Title: Caenorhabditis elegans Y18D10A.3 – NAD(P)H-hydrate epimerase

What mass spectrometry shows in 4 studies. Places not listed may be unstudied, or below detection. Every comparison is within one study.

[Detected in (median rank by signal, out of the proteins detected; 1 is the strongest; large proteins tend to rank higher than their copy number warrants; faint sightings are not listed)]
dauer larva  #1900 of 3100 (1 study)
whole body  #3000 of 5700 (2 studies)

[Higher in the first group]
day 15 vs day 1 of adulthood, wild type [whole adult C. elegans worms]: 4.9x (n=4)

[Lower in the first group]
daf-2(e1370) vs wild type, both at day 15 of adulthood [whole adult C. elegans worms]: 14x (n=4)